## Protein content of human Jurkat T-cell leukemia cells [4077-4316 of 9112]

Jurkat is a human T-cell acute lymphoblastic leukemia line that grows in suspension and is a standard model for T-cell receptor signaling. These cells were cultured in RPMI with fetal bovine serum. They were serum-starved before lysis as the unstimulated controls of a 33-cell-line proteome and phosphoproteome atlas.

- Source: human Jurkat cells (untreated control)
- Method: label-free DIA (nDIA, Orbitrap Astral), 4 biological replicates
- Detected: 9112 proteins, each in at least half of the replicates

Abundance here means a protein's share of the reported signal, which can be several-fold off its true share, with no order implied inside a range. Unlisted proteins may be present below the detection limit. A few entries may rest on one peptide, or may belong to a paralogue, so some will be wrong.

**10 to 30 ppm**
- ABR (Active breakpoint cluster region-related protein)
- ABRAXAS2 (BRISC complex subunit Abraxas 2)
- ACP2 (Lysosomal acid phosphatase)
- ALG1 (Chitobiosyldiphosphodolichol beta-mannosyltransferase)
- ALG2 (Alpha-1,3/1,6-mannosyltransferase ALG2)
- AMFR (E3 ubiquitin-protein ligase AMFR)
- ANKLE2 (Ankyrin repeat and LEM domain-containing protein 2)
- ANLN (Anillin)
- ANO6 (Anoctamin-6)
- ARFGAP3 (ADP-ribosylation factor GTPase-activating protein 3)
- ARG2 (Arginase-2, mitochondrial)
- ARID1B (AT-rich interactive domain-containing protein 1B)
- ARIH2 (E3 ubiquitin-protein ligase ARIH2)
- ARL15 (ADP-ribosylation factor-like protein 15)
- ATG16L1 (Autophagy-related protein 16-1)
- ATG5 (Autophagy protein 5)
- ATP6V0D2 (V-type proton ATPase subunit d 2)
- BAIAP2 (BAR/IMD domain-containing adapter protein 2)
- BBLN (Bublin coiled-coil protein)
- BRD8 (Bromodomain-containing protein 8)
- BRI3BP (BRI3-binding protein)
- CARD19 (Caspase recruitment domain-containing protein 19)
- CASK (Peripheral plasma membrane protein CASK)
- CAST (Calpastatin)
- CCNT1 (Cyclin-T1)
- CD109 (CD109 antigen)
- CD28 (T-cell-specific surface glycoprotein CD28)
- CENPS (Centromere protein S)
- CHMP2B (Charged multivesicular body protein 2b)
- CHPF2 (Chondroitin sulfate glucuronyltransferase)
- CKMT1A (Creatine kinase U-type, mitochondrial)
- COMMD5 (COMM domain-containing protein 5)
- COMMD7 (COMM domain-containing protein 7)
- COMMD8 (COMM domain-containing protein 8)
- COQ8A (Atypical kinase COQ8A, mitochondrial)
- COQ9 (Ubiquinone biosynthesis protein COQ9, mitochondrial)
- CRTAP (Cartilage-associated protein)
- CST7 (Cystatin-F)
- CTU2 (Cytoplasmic tRNA 2-thiolation protein 2)
- CXXC1 (CXXC-type zinc finger protein 1)
- CYB561D2 (Transmembrane reductase CYB561D2)
- CYP27B1 (25-hydroxyvitamin D-1 alpha hydroxylase, mitochondrial)
- DFFB (DNA fragmentation factor subunit beta)
- DNAJC17 (DnaJ homolog subfamily C member 17)
- DNAJC21 (DnaJ homolog subfamily C member 21)
- DOCK7 (Dedicator of cytokinesis protein 7)
- DSCC1 (Sister chromatid cohesion protein DCC1)
- DSG2 (Desmoglein-2)
- DSN1 (Kinetochore-associated protein DSN1 homolog)
- DST (Dystonin)
- DUS2 (tRNA-dihydrouridine(20) synthase [NAD(P)+]-like)
- DVL2 (Segment polarity protein dishevelled homolog DVL-2)
- DYNLL2 (Dynein light chain 2, cytoplasmic)
- DYRK1B (Dual specificity tyrosine-phosphorylation-regulated kinase 1B)
- EARS2 (Nondiscriminating glutamyl-tRNA synthetase EARS2, mitochondrial)
- ELL (RNA polymerase II elongation factor ELL)
- EMC10 (ER membrane protein complex subunit 10)
- EMC4 (ER membrane protein complex subunit 4)
- ERAL1 (GTPase Era, mitochondrial)
- ERI1 (3'-5' exoribonuclease 1)
- ERVK3-1 (Endogenous retrovirus group K3 member 1)
- EXOC6B (Exocyst complex component 6B)
- FADS1 (Acyl-CoA (8-3)-desaturase)
- FAM120C (Constitutive coactivator of PPAR-gamma-like protein 2)
- FAM20B (Glycosaminoglycan xylosylkinase)
- FAM98C (Protein FAM98C)
- FNBP4 (Formin-binding protein 4)
- FNTB (Protein farnesyltransferase subunit beta)
- FOXK2 (Forkhead box protein K2)
- FPGS (Folylpolyglutamate synthase, mitochondrial)
- GBA1 (Lysosomal acid glucosylceramidase)
- GEMIN2 (Gem-associated protein 2)
- GIT2 (ARF GTPase-activating protein GIT2)
- GK (Glycerol kinase)
- GLE1 (mRNA export factor GLE1)
- GNB1L (Guanine nucleotide-binding protein subunit beta-like protein 1)
- GNG2 (Guanine nucleotide-binding protein G(I)/G(S)/G(O) subunit gamma-2)
- GNPDA2 (Glucosamine-6-phosphate deaminase 2)
- GOLPH3 (Golgi phosphoprotein 3)
- GPATCH8 (G patch domain-containing protein 8)
- GPT2 (Alanine aminotransferase 2)
- GTF2H3 (General transcription factor IIH subunit 3)
- GTF2H4 (General transcription factor IIH subunit 4)
- GTPBP1 (GTP-binding protein 1)
- HECTD3 (E3 ubiquitin-protein ligase HECTD3)
- HEMK2 (Methyltransferase HEMK2)
- HOOK3 (Protein Hook homolog 3)
- IGSF8 (Immunoglobulin superfamily member 8)
- INTS14 (Integrator complex subunit 14)
- ITCH (E3 ubiquitin-protein ligase Itchy homolog)
- ITGA2 (Integrin alpha-2)
- ITGA4 (Integrin alpha-4)
- ITGA6 (Integrin alpha-6)
- ITGB2 (Integrin beta-2)
- ITM2A (Integral membrane protein 2A)
- ITSN1 (Intersectin-1)
- KANSL1 (KAT8 regulatory NSL complex subunit 1)
- KAT8 (Histone acetyltransferase KAT8)
- KIFBP (KIF-binding protein)
- KLHL6 (Kelch-like protein 6)
- KRT27 (Keratin, type I cytoskeletal 27)
- LDLR (Low-density lipoprotein receptor)
- LIMD1 (LIM domain-containing protein 1)
- MACROD1 (ADP-ribose glycohydrolase MACROD1)
- MAN2B1 (Lysosomal alpha-mannosidase)
- MAP1A (Microtubule-associated protein 1A)
- MAP2K4 (Dual specificity mitogen-activated protein kinase kinase 4)
- MAP3K4 (Mitogen-activated protein kinase kinase kinase 4)
- MAPRE3 (Microtubule-associated protein RP/EB family member 3)
- MARS2 (Methionine--tRNA ligase, mitochondrial)
- MAZ (Myc-associated zinc finger protein)
- MCUR1 (Mitochondrial calcium uniporter regulator 1)
- MMS22L (Protein MMS22-like)
- MON2 (Protein MON2 homolog)
- MRPL54 (Large ribosomal subunit protein mL54)
- MRPS18C (Small ribosomal subunit protein bS18m)
- MRPS30 (Large ribosomal subunit protein mL65)
- MRPS33 (Small ribosomal subunit protein mS33)
- MT-ND5 (NADH-ubiquinone oxidoreductase chain 5)
- MZT2A (Mitotic-spindle organizing protein 2A)
- NAA80 (N-alpha-acetyltransferase 80)
- NAF1 (H/ACA ribonucleoprotein complex non-core subunit NAF1)
- NAT14 (Probable N-acetyltransferase 14)
- NBEAL2 (Neurobeachin-like protein 2)
- NBN (Nibrin)
- NCBP3 (Nuclear cap-binding protein subunit 3)
- NDUFAF5 (Arginine-hydroxylase NDUFAF5, mitochondrial)
- NDUFAF7 (Protein arginine methyltransferase NDUFAF7, mitochondrial)
- NIPBL (Nipped-B-like protein)
- NUB1 (NEDD8 ultimate buster 1)
- NUDT16L1 (Tudor-interacting repair regulator protein)
- PAK4 (Serine/threonine-protein kinase PAK 4)
- PAPSS2 (Bifunctional 3'-phosphoadenosine 5'-phosphosulfate synthase 2)
- PARP2 (Poly [ADP-ribose] polymerase 2)
- PBXIP1 (Pre-B-cell leukemia transcription factor-interacting protein 1)
- PCCB (Propionyl-CoA carboxylase beta chain, mitochondrial)
- PDCL (Phosducin-like protein)
- PEX1 (Peroxisomal ATPase PEX1)
- PFDN4 (Prefoldin subunit 4)
- PIP4K2B (Phosphatidylinositol 5-phosphate 4-kinase type-2 beta)
- PKN2 (Serine/threonine-protein kinase N2)
- PLEKHA2 (Pleckstrin homology domain-containing family A member 2)
- PLOD1 (Procollagen-lysine,2-oxoglutarate 5-dioxygenase 1)
- PMF1 (Polyamine-modulated factor 1)
- PNKP (Bifunctional polynucleotide phosphatase/kinase)
- POLE (DNA polymerase epsilon catalytic subunit A)
- POLE4 (DNA polymerase epsilon subunit 4)
- POLG2 (DNA polymerase subunit gamma-2)
- POLR3B (DNA-directed RNA polymerase III subunit RPC2)
- POLR3D (DNA-directed RNA polymerase III subunit RPC4)
- POLR3F (DNA-directed RNA polymerase III subunit RPC6)
- POTEKP (Putative beta-actin-like protein 3)
- POU2F1 (POU domain, class 2, transcription factor 1)
- PRKD2 (Serine/threonine-protein kinase D2)
- PRUNE1 (Exopolyphosphatase PRUNE1)
- PRXL2B (Prostamide/prostaglandin F synthase)
- PTGR3 (Prostaglandin reductase 3)
- PTK2 (Focal adhesion kinase 1)
- RAB29 (Ras-related protein Rab-7L1)
- RABEP1 (Rab GTPase-binding effector protein 1)
- RAPGEF2 (Rap guanine nucleotide exchange factor 2)
- RASA1 (Ras GTPase-activating protein 1)
- RASA2 (Ras GTPase-activating protein 2)
- RBM6 (RNA-binding protein 6)
- RBMX2 (RNA-binding motif protein, X-linked 2)
- RNF14 (E3 ubiquitin-protein ligase RNF14)
- RNGTT (mRNA-capping enzyme)
- RRAS2 (Ras-related protein R-Ras2)
- RXRA (Retinoic acid receptor RXR-alpha)
- SBF1 (Myotubularin-related protein 5)
- SDF4 (45 kDa calcium-binding protein)
- SDHAF4 (Succinate dehydrogenase assembly factor 4, mitochondrial)
- SEC62 (Translocation protein SEC62)
- SELL (L-selectin)
- SEPTIN1 (Septin-1)
- SEPTIN8 (Septin-8)
- SIRT1 (NAD-dependent protein deacetylase sirtuin-1)
- SLC25A32 (Solute carrier family 25 member 32)
- SLC31A1 (High affinity copper uptake protein 1)
- SLC38A1 (Sodium-coupled neutral amino acid symporter 1)
- SLC9A8 (Sodium/hydrogen exchanger 8)
- SMC6 (Structural maintenance of chromosomes protein 6)
- SNTB2 (Beta-2-syntrophin)
- SNX18 (Sorting nexin-18)
- SPINT1 (Kunitz-type protease inhibitor 1)
- SPNS1 (Protein spinster homolog 1)
- SRC (Proto-oncogene tyrosine-protein kinase Src)
- SREK1 (Splicing regulatory glutamine/lysine-rich protein 1)
- SRXN1 (Sulfiredoxin-1)
- STARD9 (StAR-related lipid transfer protein 9)
- STAT6 (Signal transducer and activator of transcription 6)
- STX16 (Syntaxin-16)
- SYNE2 (Nesprin-2)
- SYVN1 (E3 ubiquitin-protein ligase synoviolin)
- TARS2 (Threonine--tRNA ligase, mitochondrial)
- TASOR (Protein TASOR)
- TCF7L2 (Transcription factor 7-like 2)
- TCP11L1 (T-complex protein 11-like protein 1)
- TDP2 (Tyrosyl-DNA phosphodiesterase 2)
- TGFBRAP1 (Transforming growth factor-beta receptor-associated protein 1)
- THADA (tRNA (32-2'-O)-methyltransferase regulator THADA)
- THY1 (Thy-1 membrane glycoprotein)
- TIMM22 (Mitochondrial import inner membrane translocase subunit Tim22)
- TIMM29 (Mitochondrial import inner membrane translocase subunit Tim29)
- TLN2 (Talin-2)
- TMEM165 (Putative divalent cation/proton antiporter TMEM165)
- TMEM209 (Transmembrane protein 209)
- TMEM41A (Transmembrane protein 41A)
- TOP3A (DNA topoisomerase 3-alpha)
- TOX3 (TOX high mobility group box family member 3)
- TRABD (TraB domain-containing protein)
- TRAPPC12 (Trafficking protein particle complex subunit 12)
- TRIM26 (Tripartite motif-containing protein 26)
- TRIM4 (E3 ubiquitin-protein ligase TRIM4)
- TRIM65 (E3 ubiquitin-protein ligase TRIM65)
- TSC22D1 (TSC22 domain family protein 1)
- TTC19 (Tetratricopeptide repeat protein 19, mitochondrial)
- TXNRD2 (Thioredoxin reductase 2, mitochondrial)
- UFSP2 (Ufm1-specific protease 2)
- URI1 (Unconventional prefoldin RPB5 interactor 1)
- USF1 (Upstream stimulatory factor 1)
- UXT (Protein UXT)
- VIRMA (Protein virilizer homolog)
- VPS53 (Vacuolar protein sorting-associated protein 53 homolog)
- WAPL (Wings apart-like protein homolog)
- WDR5B (WD repeat-containing protein 5B)
- XPC (DNA repair protein complementing XP-C cells)
- XPNPEP3 (Xaa-Pro aminopeptidase 3)
- XRCC4 (DNA repair protein XRCC4)
- XYLB (Xylulose kinase)
- YEATS2 (YEATS domain-containing protein 2)
- ZBTB16 (Zinc finger and BTB domain-containing protein 16)
- ZC3H18 (Zinc finger CCCH domain-containing protein 18)
- ZC3H7A (Zinc finger CCCH domain-containing protein 7A)
- ZMYM4 (Zinc finger MYM-type protein 4)
- ZNF346 (Zinc finger protein 346)
- ZNF592 (Zinc finger protein 592)
- ZNG1A (Zinc-regulated GTPase metalloprotein activator 1A)
- ZNHIT6 (Box C/D snoRNA protein 1)
- ZWILCH (Protein zwilch homolog)